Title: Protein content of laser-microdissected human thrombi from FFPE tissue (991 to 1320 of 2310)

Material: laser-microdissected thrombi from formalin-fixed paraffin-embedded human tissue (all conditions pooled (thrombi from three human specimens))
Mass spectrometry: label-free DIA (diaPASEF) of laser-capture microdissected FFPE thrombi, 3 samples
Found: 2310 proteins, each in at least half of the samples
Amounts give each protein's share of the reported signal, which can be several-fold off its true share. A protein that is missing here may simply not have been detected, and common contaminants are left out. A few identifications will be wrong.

PSMD11, 26S proteasome non-ATPase regulatory subunit 11 | 91 ppm
RPL11, Large ribosomal subunit protein uL5 | 91 ppm
ATP1B3, Sodium/potassium-transporting ATPase subunit beta-3 | 91 ppm
PSMD10, 26S proteasome non-ATPase regulatory subunit 10 | 91 ppm
PGRMC2, Membrane-associated progesterone receptor component 2 | 91 ppm
SUCLG1, Succinate--CoA ligase [ADP/GDP-forming] subunit alpha, mitochondrial | 91 ppm
UBAC1, Ubiquitin-associated domain-containing protein 1 | 91 ppm
PSMF1, Proteasome inhibitor PI31 subunit | 91 ppm
VPS26A, Vacuolar protein sorting-associated protein 26A | 91 ppm
IGHD, Immunoglobulin heavy constant delta | 90 ppm
RALB, Ras-related protein Ral-B | 90 ppm
ASL, Argininosuccinate lyase | 90 ppm
POR, NADPH--cytochrome P450 reductase | 90 ppm
ALDH3B1, Aldehyde dehydrogenase family 3 member B1 | 90 ppm
SNAP23, Synaptosomal-associated protein 23 | 89 ppm
BIN2, Bridging integrator 2 | 89 ppm
MPIG6B, Megakaryocyte and platelet inhibitory receptor G6b | 89 ppm
ATP5IF1, ATPase inhibitor, mitochondrial | 89 ppm
SNRPB/SNRPN, Small nuclear ribonucleoprotein-associated proteins B and B' | 89 ppm
RPS3A, Small ribosomal subunit protein eS1 | 89 ppm
DIAPH1, Protein diaphanous homolog 1 | 89 ppm
PSMD7, 26S proteasome non-ATPase regulatory subunit 7 | 89 ppm
RAB8B, Ras-related protein Rab-8B | 88 ppm
IMMT, MICOS complex subunit MIC60 | 88 ppm
ZNF207, BUB3-interacting and GLEBS motif-containing protein ZNF207 | 88 ppm
EEF1B2, Elongation factor 1-beta | 88 ppm
GATM, Glycine amidinotransferase, mitochondrial | 88 ppm, found in 2 of 3
GMPR2, GMP reductase 2 | 87 ppm
MAOB, Amine oxidase [flavin-containing] B | 87 ppm
A0A5C2GET1, IG c102_heavy_IGHV3-48_IGHD1-26_IGHJ5 | 87 ppm
RPL3, Large ribosomal subunit protein uL3 | 87 ppm
CYB5R1, NADH-cytochrome b5 reductase 1 | 87 ppm
TKFC, Triokinase/FMN cyclase | 87 ppm
GATD3, Glutamine amidotransferase-like class 1 domain-containing protein 3, mitochondrial | 86 ppm
HNRNPUL1, Heterogeneous nuclear ribonucleoprotein U-like protein 1 | 86 ppm
GNB2, Guanine nucleotide-binding protein G(I)/G(S)/G(T) subunit beta-2 | 86 ppm
HK3, Hexokinase-3 | 86 ppm
CHMP2A, Charged multivesicular body protein 2a | 86 ppm
AP1M1, AP-1 complex subunit mu-1 | 86 ppm
MLEC, Malectin | 86 ppm
FKBP1A, Peptidyl-prolyl cis-trans isomerase FKBP1A | 86 ppm
ECM1, Extracellular matrix protein 1 | 86 ppm
IGHV6-1, Immunoglobulin heavy variable 6-1 | 85 ppm, found in 2 of 3
ATP6V1G1, V-type proton ATPase subunit G 1 | 85 ppm
BST1, ADP-ribosyl cyclase/cyclic ADP-ribose hydrolase 2 | 85 ppm
VTA1, Vacuolar protein sorting-associated protein VTA1 homolog | 85 ppm
CRYL1, Lambda-crystallin homolog | 85 ppm
VDAC1, Non-selective voltage-gated ion channel VDAC1 | 84 ppm
SSR4, Translocon-associated protein subunit delta | 84 ppm
AP1B1, AP-1 complex subunit beta-1 | 84 ppm
GART, Trifunctional purine biosynthetic protein adenosine-3 | 84 ppm
DDX1, ATP-dependent RNA helicase DDX1 | 84 ppm
BOLA2, BolA-like protein 2 | 84 ppm
TG, Thyroglobulin | 83 ppm
PAPSS2, Bifunctional 3'-phosphoadenosine 5'-phosphosulfate synthase 2 | 83 ppm
UQCRQ, Cytochrome b-c1 complex subunit 8 | 83 ppm
A0A5C2GX14, IG c220_light_IGKV2D-29_IGKJ1 | 83 ppm, found in 2 of 3
PRELP, Prolargin | 83 ppm
NIPSNAP2, Protein NipSnap homolog 2 | 83 ppm
FABP3, Fatty acid-binding protein, heart | 82 ppm
EIF3B, Eukaryotic translation initiation factor 3 subunit B | 82 ppm
GBE1, 1,4-alpha-glucan-branching enzyme | 82 ppm
CCN5, CCN family member 5 | 82 ppm
GSTM1, Glutathione S-transferase Mu 1 | 82 ppm
CPB2, Carboxypeptidase B2 | 82 ppm
GLRX3, Glutaredoxin-3 | 81 ppm
DCTN1, Dynactin subunit 1 | 81 ppm
DDX46, Probable ATP-dependent RNA helicase DDX46 | 81 ppm
PPIF, Peptidyl-prolyl cis-trans isomerase F, mitochondrial | 81 ppm
UQCRC2, Cytochrome b-c1 complex subunit 2, mitochondrial | 81 ppm
AP2A1, AP-2 complex subunit alpha-1 | 81 ppm
ADSS2, Adenylosuccinate synthetase isozyme 2 | 81 ppm
PITHD1, PITH domain-containing protein 1 | 81 ppm
TYMP, Thymidine phosphorylase | 81 ppm
HSPA2, Heat shock-related 70 kDa protein 2 | 81 ppm
ESYT1, Extended synaptotagmin-1 | 81 ppm
NCF2, Neutrophil cytosol factor 2 | 80 ppm
UQCRFS1, Cytochrome b-c1 complex subunit Rieske, mitochondrial | 80 ppm
NDUFS1, NADH-ubiquinone oxidoreductase 75 kDa subunit, mitochondrial | 80 ppm
RNASE2, Non-secretory ribonuclease | 80 ppm
C2, Complement C2 | 80 ppm
A0A5C2GXF4, IG c1927_light_IGKV3-20_IGKJ4 | 79 ppm
PREP, Prolyl endopeptidase | 79 ppm
TXNDC17, Thioredoxin domain-containing protein 17 | 79 ppm
NDUFV2, NADH dehydrogenase [ubiquinone] flavoprotein 2, mitochondrial | 79 ppm
U2AF1, Splicing factor U2AF 35 kDa subunit | 79 ppm
RAB5C, Ras-related protein Rab-5C | 79 ppm
HPRT1, Hypoxanthine-guanine phosphoribosyltransferase | 79 ppm
SLC25A24, Mitochondrial adenyl nucleotide antiporter SLC25A24 | 78 ppm
KARS1, Lysine--tRNA ligase | 78 ppm
SLC25A3, Solute carrier family 25 member 3 | 78 ppm
PSMB5, Proteasome subunit beta type-5 | 78 ppm
PSMC6, 26S proteasome regulatory subunit 10B | 78 ppm
NIT2, Omega-amidase NIT2 | 78 ppm
SDHB, Succinate dehydrogenase [ubiquinone] iron-sulfur subunit, mitochondrial | 78 ppm
NCF4, Neutrophil cytosol factor 4 | 78 ppm
LRPAP1, Alpha-2-macroglobulin receptor-associated protein | 77 ppm
UBE2M, NEDD8-conjugating enzyme Ubc12 | 77 ppm
ABCA3, Phospholipid-transporting ATPase ABCA3 | 77 ppm, found in 2 of 3
RPS24, Small ribosomal subunit protein eS24 | 77 ppm
UBE2I, SUMO-conjugating enzyme UBC9 | 77 ppm
RAP2B, Ras-related protein Rap-2b | 77 ppm
OTUB1, Ubiquitin thioesterase OTUB1 | 77 ppm
STX7, Syntaxin-7 | 77 ppm
F12, Coagulation factor XII | 77 ppm
NHERF1, Na(+)/H(+) exchange regulatory cofactor NHE-RF1 | 76 ppm
C8G, Complement component C8 gamma chain | 76 ppm
ALDH4A1, Delta-1-pyrroline-5-carboxylate dehydrogenase, mitochondrial | 76 ppm
FTCD, Formimidoyltransferase-cyclodeaminase | 76 ppm
DYNC1I2, Cytoplasmic dynein 1 intermediate chain 2 | 76 ppm
UGGT1, UDP-glucose:glycoprotein glucosyltransferase 1 | 76 ppm
A0A5C2GPL1, IG c1316_heavy_IGHV4-59B_IGHD3-22_IGHJ3 | 76 ppm
EIF6, Eukaryotic translation initiation factor 6 | 75 ppm
TNS1, Tensin-1 | 75 ppm
RPL36AL, Ribosomal protein eL42-like | 75 ppm
HAL, Histidine ammonia-lyase | 75 ppm
CHI3L1, Chitinase-3-like protein 1 | 75 ppm
PRMT5, Protein arginine N-methyltransferase 5 | 75 ppm
EPX, Eosinophil peroxidase | 75 ppm
PSMD13, 26S proteasome non-ATPase regulatory subunit 13 | 75 ppm
DYSF, Dysferlin | 74 ppm
HDGF, Hepatoma-derived growth factor | 74 ppm
ATP2B4, Plasma membrane calcium-transporting ATPase 4 | 74 ppm
COPS3, COP9 signalosome complex subunit 3 | 74 ppm
LPCAT1, Lysophosphatidylcholine acyltransferase 1 | 74 ppm
PCCA, Propionyl-CoA carboxylase alpha chain, mitochondrial | 74 ppm, found in 2 of 3
FLII, Protein flightless-1 homolog | 73 ppm
LHPP, Phospholysine phosphohistidine inorganic pyrophosphate phosphatase | 73 ppm
UFC1, Ubiquitin-fold modifier-conjugating enzyme 1 | 73 ppm
CGN, Cingulin | 73 ppm, found in 2 of 3
A0A5C2GBL4, IGH + IGL c8_light_IGLV2-14_IGLJ3 | 73 ppm, found in 2 of 3
RUVBL2, RuvB-like 2 | 73 ppm
GPD1L, Glycerol-3-phosphate dehydrogenase 1-like protein | 73 ppm
GRIPAP1, GRIP1-associated protein 1 | 73 ppm
IMPA1, Inositol monophosphatase 1 | 73 ppm
KHSRP, Far upstream element-binding protein 2 | 72 ppm
FDXR, NADPH:adrenodoxin oxidoreductase, mitochondrial | 72 ppm, found in 2 of 3
DPYSL3, Dihydropyrimidinase-related protein 3 | 72 ppm
CRYZ, Quinone oxidoreductase | 72 ppm
RBM8A, RNA-binding protein 8A | 72 ppm
BASP1, Brain acid soluble protein 1 | 72 ppm
ARCN1, Coatomer subunit delta | 72 ppm
SERPINB6, Serpin B6 | 72 ppm
KRAS, GTPase KRas | 72 ppm
EIF3A, Eukaryotic translation initiation factor 3 subunit A | 72 ppm
NDUFA13, NADH dehydrogenase [ubiquinone] 1 alpha subcomplex subunit 13 | 71 ppm
PNPO, Pyridoxine-5'-phosphate oxidase | 71 ppm
EPRS1, Bifunctional glutamate/proline--tRNA ligase | 71 ppm
TSN, Translin | 71 ppm
IMPDH2, Inosine-5'-monophosphate dehydrogenase 2 | 71 ppm
MAT1A, S-adenosylmethionine synthase isoform type-1 | 71 ppm, found in 2 of 3
SFTPB, Pulmonary surfactant-associated protein B | 71 ppm, found in 2 of 3
PDXK, Pyridoxal kinase | 71 ppm
CDC37, Hsp90 co-chaperone Cdc37 | 70 ppm
HNRNPUL2, Heterogeneous nuclear ribonucleoprotein U-like protein 2 | 70 ppm
PON2, Serum paraoxonase/arylesterase 2 | 70 ppm
DCTN2, Dynactin subunit 2 | 70 ppm
FBXO7, F-box only protein 7 | 70 ppm
TRIM28, Transcription intermediary factor 1-beta | 70 ppm
SNX3, Sorting nexin-3 | 70 ppm
PTPN1, Tyrosine-protein phosphatase non-receptor type 1 | 70 ppm
G3BP1, Ras GTPase-activating protein-binding protein 1 | 70 ppm
RNASE7, Ribonuclease 7 | 70 ppm, found in 2 of 3
CTNNB1, Catenin beta-1 | 69 ppm
INF2, Inverted formin-2 | 69 ppm
C11orf54, Ester hydrolase C11orf54 | 69 ppm
PRKACA/PRKACB, cAMP-dependent protein kinase catalytic subunit alpha | 69 ppm
GFPT1, Glutamine--fructose-6-phosphate aminotransferase [isomerizing] 1 | 69 ppm
GSTT1, Glutathione S-transferase theta-1 | 69 ppm
NDUFS3, NADH dehydrogenase [ubiquinone] iron-sulfur protein 3, mitochondrial | 69 ppm
CD14, Monocyte differentiation antigen CD14 | 69 ppm
BGN, Biglycan | 69 ppm
PCBD1, Pterin-4-alpha-carbinolamine dehydratase | 69 ppm
PTRHD1, Putative peptidyl-tRNA hydrolase PTRHD1 | 69 ppm
THY1, Thy-1 membrane glycoprotein | 69 ppm
CLIC3, Chloride intracellular channel protein 3 | 69 ppm, found in 2 of 3
CLTB, Clathrin light chain B | 69 ppm
A0A5C2GMQ3, IG c581_heavy_IGHV3-21_IGHD3-16_IGHJ4 | 69 ppm
PFAS, Phosphoribosylformylglycinamidine synthase | 68 ppm
PPP1CB, Serine/threonine-protein phosphatase PP1-beta catalytic subunit | 68 ppm
SPN, Leukosialin | 68 ppm
DLAT, Dihydrolipoyllysine-residue acetyltransferase component of pyruvate dehydrogenase complex, mitochondrial | 68 ppm
SCAMP2, Secretory carrier-associated membrane protein 2 | 68 ppm
MYOF, Myoferlin | 68 ppm
MAT2A, S-adenosylmethionine synthase isoform type-2 | 67 ppm
MTCH2, Mitochondrial carrier homolog 2 | 67 ppm
TMOD3, Tropomodulin-3 | 67 ppm
CD151, CD151 antigen | 67 ppm
FBN1, Fibrillin-1 | 67 ppm
FCN3, Ficolin-3 | 67 ppm
RAB21, Ras-related protein Rab-21 | 67 ppm
TMED4, Transmembrane emp24 domain-containing protein 4 | 67 ppm
PLBD1, Phospholipase B-like 1 | 67 ppm
CHMP4B, Charged multivesicular body protein 4b | 67 ppm
COPS2, COP9 signalosome complex subunit 2 | 67 ppm
PSMD14, 26S proteasome non-ATPase regulatory subunit 14 | 66 ppm
DCN, Decorin | 66 ppm
SLPI, Antileukoproteinase | 66 ppm
XPO1, Exportin-1 | 66 ppm
MAP2K3, Dual specificity mitogen-activated protein kinase kinase 3 | 66 ppm
ACSL1, Long-chain-fatty-acid--CoA ligase 1 | 66 ppm
ALDH3A2, Aldehyde dehydrogenase family 3 member A2 | 66 ppm
ERAP1, Endoplasmic reticulum aminopeptidase 1 | 66 ppm
GALE, UDP-glucose 4-epimerase | 66 ppm
AK3, GTP:AMP phosphotransferase AK3, mitochondrial | 66 ppm
TUBB6, Tubulin beta-6 chain | 66 ppm
PON1, Serum paraoxonase/arylesterase 1 | 66 ppm
PPCS, Phosphopantothenate--cysteine ligase | 66 ppm
SMC1A, Structural maintenance of chromosomes protein 1A | 65 ppm, found in 2 of 3
ACOX1, Peroxisomal acyl-coenzyme A oxidase 1 | 65 ppm
HMGA1, High mobility group protein HMG-I/HMG-Y | 65 ppm
LRRC59, Leucine-rich repeat-containing protein 59 | 65 ppm
SH3GLB1, Endophilin-B1 | 65 ppm
ALOX12, Polyunsaturated fatty acid lipoxygenase ALOX12 | 65 ppm
ACADSB, Short/branched chain specific acyl-CoA dehydrogenase, mitochondrial | 64 ppm
DBI, Acyl-CoA-binding protein | 64 ppm
ALDH16A1, Aldehyde dehydrogenase family 16 member A1 | 64 ppm
COL6A1, Collagen alpha-1(VI) chain | 64 ppm
GYG1, Glycogenin-1 | 64 ppm
TMPO, Lamina-associated polypeptide 2, isoforms beta/gamma | 64 ppm
DBNL, Drebrin-like protein | 64 ppm
ECHDC1, Ethylmalonyl-CoA decarboxylase | 64 ppm
COL4A2, Collagen alpha-2(IV) chain | 64 ppm
IVD, Isovaleryl-CoA dehydrogenase, mitochondrial | 63 ppm
KPNA6, Importin subunit alpha-7 | 63 ppm
ALDH7A1, Alpha-aminoadipic semialdehyde dehydrogenase | 63 ppm
NDUFB4, NADH dehydrogenase [ubiquinone] 1 beta subcomplex subunit 4 | 63 ppm
PRKCD, Protein kinase C delta type | 63 ppm
NIT1, Deaminated glutathione amidase | 63 ppm
MAPRE2, Microtubule-associated protein RP/EB family member 2 | 63 ppm
ADSL, Adenylosuccinate lyase | 63 ppm
PBLD, Phenazine biosynthesis-like domain-containing protein | 63 ppm, found in 2 of 3
PACSIN2, Protein kinase C and casein kinase substrate in neurons protein 2 | 63 ppm
NNT, NAD(P) transhydrogenase, mitochondrial | 63 ppm
PTGR1, Prostaglandin reductase 1 | 63 ppm
TSTD1, Thiosulfate:glutathione sulfurtransferase | 63 ppm
LANCL1, Glutathione S-transferase LANCL1 | 63 ppm
IDH3A, Isocitrate dehydrogenase [NAD] subunit alpha, mitochondrial | 62 ppm
ECI1, Enoyl-CoA delta isomerase 1, mitochondrial | 62 ppm
RPS8, Small ribosomal subunit protein eS8 | 62 ppm
TMEM30A, Cell cycle control protein 50A | 62 ppm
CPVL, Probable serine carboxypeptidase CPVL | 62 ppm
MGLL, Monoglyceride lipase | 62 ppm
SNX6, Sorting nexin-6 | 62 ppm
AGO2, Protein argonaute-2 | 62 ppm
DHX15, ATP-dependent RNA helicase DHX15 | 62 ppm
ERP29, Endoplasmic reticulum resident protein 29 | 62 ppm
CKAP4, Cytoskeleton-associated protein 4 | 61 ppm
COPG1, Coatomer subunit gamma-1 | 61 ppm
MATR3, Matrin-3 | 61 ppm
PPL, Periplakin | 61 ppm
MYO1B, Unconventional myosin-Ib | 61 ppm
CST3, Cystatin-C | 61 ppm
NUCB1, Nucleobindin-1 | 61 ppm
PDCD10, Programmed cell death protein 10 | 61 ppm
CYBRD1, Plasma membrane ascorbate-dependent reductase CYBRD1 | 61 ppm
CSE1L, Exportin-2 | 61 ppm
IGBP1, Immunoglobulin-binding protein 1 | 61 ppm
CASP3, Caspase-3 | 61 ppm
AKR1B10, Aldo-keto reductase family 1 member B10 | 61 ppm, found in 2 of 3
HSPA4, Heat shock 70 kDa protein 4 | 61 ppm
WDR77, Methylosome protein WDR77 | 60 ppm
CYB5B, Cytochrome b5 type B | 60 ppm
EIF3D, Eukaryotic translation initiation factor 3 subunit D | 60 ppm
NUCB2, Nucleobindin-2 | 60 ppm
JAM3, Junctional adhesion molecule C | 60 ppm
NDUFA9, NADH dehydrogenase [ubiquinone] 1 alpha subcomplex subunit 9, mitochondrial | 60 ppm
A0A5C2GXC2, IG c1247_heavy_IGHV1-69_IGHD1-1_IGHJ6 | 60 ppm
SNRPD3, Small nuclear ribonucleoprotein Sm D3 | 60 ppm
GNMT, Glycine N-methyltransferase | 60 ppm, found in 2 of 3
CSNK2A1, Casein kinase II subunit alpha | 60 ppm
MCTS1, Malignant T-cell-amplified sequence 1 | 60 ppm
GSDMA, Gasdermin-A | 60 ppm, found in 2 of 3
CRLF3, Cytokine receptor-like factor 3 | 59 ppm
A0A5C2FV63, IGL c662_light_IGLV3-21_IGLJ2 | 59 ppm
APOL1, Apolipoprotein L1 | 59 ppm
SEC13, Protein SEC13 homolog | 59 ppm
EIF4G1, Eukaryotic translation initiation factor 4 gamma 1 | 59 ppm
BROX, BRO1 domain-containing protein BROX | 59 ppm
HLA-DRB1, HLA class II histocompatibility antigen, DRB1 beta chain | 59 ppm
PSMB9, Proteasome subunit beta type-9 | 59 ppm
CSK, Tyrosine-protein kinase CSK | 58 ppm
SCP2, Sterol carrier protein 2 | 58 ppm
SEPTIN2, Septin-2 | 58 ppm
PPM1A, Protein phosphatase 1A | 58 ppm
SEC11A, Signal peptidase complex catalytic subunit SEC11A | 58 ppm
ETF1, Eukaryotic peptide chain release factor subunit 1 | 58 ppm
TSG101, Tumor susceptibility gene 101 protein | 58 ppm
ETHE1, Persulfide dioxygenase ETHE1, mitochondrial | 58 ppm
ICAM1, Intercellular adhesion molecule 1 | 58 ppm
CFI, Complement factor I | 57 ppm
M6PR, Cation-dependent mannose-6-phosphate receptor | 57 ppm
RPS10, Small ribosomal subunit protein eS10 | 57 ppm
FLJ00293, FLJ00293 protein | 57 ppm
SERPINH1, Serpin H1 | 57 ppm
CNPY2, Protein canopy homolog 2 | 57 ppm
SELP, P-selectin | 57 ppm
STXBP2, Syntaxin-binding protein 2 | 57 ppm
GDI1, Rab GDP dissociation inhibitor alpha | 57 ppm
METAP2, Methionine aminopeptidase 2 | 57 ppm
UTRN, Utrophin | 57 ppm
NCKAP1, Nck-associated protein 1 | 57 ppm
A0A5C2FUV7, IGL c659_light_IGKV3-20_IGKJ4 | 56 ppm
UQCRB, Cytochrome b-c1 complex subunit 7 | 56 ppm
LIN7C, Protein lin-7 homolog C | 56 ppm
NCCRP1, F-box only protein 50 | 56 ppm
TMX3, Protein disulfide-isomerase TMX3 | 56 ppm
PGP, Glycerol-3-phosphate phosphatase | 56 ppm
FCN1, Ficolin-1 | 56 ppm
ARHGAP18, Rho GTPase-activating protein 18 | 56 ppm
UBR4, E3 ubiquitin-protein ligase UBR4 | 56 ppm
IGLV7-46, Immunoglobulin lambda variable 7-46 | 56 ppm
GLUL, Glutamine synthetase | 56 ppm
KIF5B, Kinesin-1 heavy chain | 56 ppm
GSTK1, Glutathione S-transferase kappa 1 | 55 ppm
VCAN, Versican core protein | 55 ppm
RBMX, RNA-binding motif protein, X chromosome | 55 ppm
DTYMK, Thymidylate kinase | 55 ppm
SEC23A, Protein transport protein Sec23A | 55 ppm
HLA-DPA1, HLA class II histocompatibility antigen, DP alpha 1 chain | 55 ppm
ATP5PO, ATP synthase peripheral stalk subunit OSCP, mitochondrial | 55 ppm
PCK2, Phosphoenolpyruvate carboxykinase [GTP], mitochondrial | 55 ppm
IGHV2-5, Immunoglobulin heavy variable 2-5 | 55 ppm
SEPTIN5, Septin-5 | 55 ppm
TPPP3, Tubulin polymerization-promoting protein family member 3 | 54 ppm
AP2M1, AP-2 complex subunit mu | 54 ppm
AHCYL1/AHCYL2, S-adenosylhomocysteine hydrolase-like protein 1 | 54 ppm
CAB39, Calcium-binding protein 39 | 54 ppm
ALPL, Alkaline phosphatase, tissue-nonspecific isozyme | 54 ppm
ATP5F1E/ATP5F1EP2, ATP synthase F(1) complex subunit epsilon, mitochondrial | 54 ppm